**Homo sapiens EEF2KMT (Protein-lysine N-methyltransferase EEF2KMT)**

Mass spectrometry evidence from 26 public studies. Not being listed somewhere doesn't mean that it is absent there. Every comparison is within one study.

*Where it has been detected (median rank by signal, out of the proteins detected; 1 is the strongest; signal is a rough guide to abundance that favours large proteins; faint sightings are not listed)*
U2OS cells  #4200 of 8700 (1 study)
Huh7 cells  #4800 of 11000 (1 study)
MM.1S cells  #4200 of 6900 (2 studies, 3600 to 4800)
A549 cells  #4800 of 8000 (2 studies, 4600 to 5000)
lymphoma cell lines  #5200 of 9100 (1 study)
MCF7 cells  #5200 of 8900 (1 study)
LNCaP cells  #5100 of 7800 (2 studies, 4400 to 5800)
HEK293T cells  #5600 of 9200 (2 studies, 5200 to 6000)
HepG2 cells  #5600 of 8200 (1 study)
HCT116 cells  #6500 of 11000 (1 study)
prostate cancer cells  #6700 of 9600 (1 study)

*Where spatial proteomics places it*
cytosol  NCI-H2009 cells, HEK293 cells

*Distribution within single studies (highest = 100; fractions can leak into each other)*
A3 cells 100, Jurkat cells 88, MOLT-16 cells 83, KARPAS-45 cells 74, down to HPB-ALL cells 19

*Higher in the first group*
human induced pluripotent stem cells differentiated into keratinocytes in culture; passage 0 vs day 17 of differentiation: 2.2× (n=5)
human KOLF2.1J iPSCs differentiated into neurons in culture; day 14 of neuronal differentiation vs undifferentiated iPSCs: 1.7× (n=5)

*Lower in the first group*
human A431 epidermoid carcinoma cells; gefitinib (48 h) vs untreated, both with BCL6 siRNA: 1.3× (n=3)
human A549 lung epithelial cells; A. baumannii outer membrane vesicles (100 μg/ml, 3 h) vs PBS: 1.3× (n=5)
human HCT-116 colon cancer cells; CB039 (24 h) vs DMSO: 2× (n=4)
human HEK293T cells; chronic heat stress 39 °C for 4 days vs 37 °C, wild type: 1.8× (n=3)
human HEK293T cells; chronic heat stress 39 °C for 1 day vs 37 °C, Hsp90α knockout: 2.1× (n=3)
human HEK293T cells; chronic heat stress 39 °C for 4 days vs 37 °C, Hsp90α knockout: 3.6× (n=3)
human HEK293T cells; chronic heat stress 39 °C for 1 day vs 37 °C, Hsp90β knockout: 3.8× (n=3)
human HEK293T cells; chronic heat stress 39 °C for 4 days vs 37 °C, Hsp90β knockout: 4× (n=3)
human induced pluripotent stem cells differentiated into keratinocytes in culture; day 17 of differentiation vs day 0: 2× (n=5)
human KOLF2.1J iPSCs differentiated into neurons in culture; day 3 of neuronal differentiation vs undifferentiated iPSCs: 2.1× (n=5)
human KOLF2.1J iPSCs differentiated into neurons in culture; day 10 of neuronal differentiation vs undifferentiated iPSCs: 2.4× (n=5)
human LNCaP cells; compound T (48 h) vs DMSO: 2.8× (n=3)
human PANC-1 pancreatic cancer cells; RMC-7977 (168 h) vs DMSO: 2.4× (n=3)
human PSN1 pancreatic cancer cells; JNJ-64619178 plus indisulam (96 h) vs DMSO: 2.2× (n=8)
human ReNcell neural stem cells differentiated into neurons; day 3 vs day 0 of neuronal induction, 2D culture: 3.4× (n=2)
human ReNcell neural stem cells differentiated into neurons; day 8 vs day 0 of neuronal induction, 2D culture: 2.4× (n=2)
human ReNcell neural stem cells differentiated into neurons; day 18 vs day 0 of neuronal induction, 2D culture: 1.5× (n=2)
human ReNcell neural stem cells differentiated into neurons; day 3 vs day 0 of neuronal induction, 3D culture: 1.9× (n=2)
human ReNcell neural stem cells differentiated into neurons; day 8 vs day 0 of neuronal induction, 3D culture: 1.5× (n=2)
human SH-SY5Y neuroblastoma cells; differentiation for 10 days vs undifferentiated, wild type: 1.8× (n=3)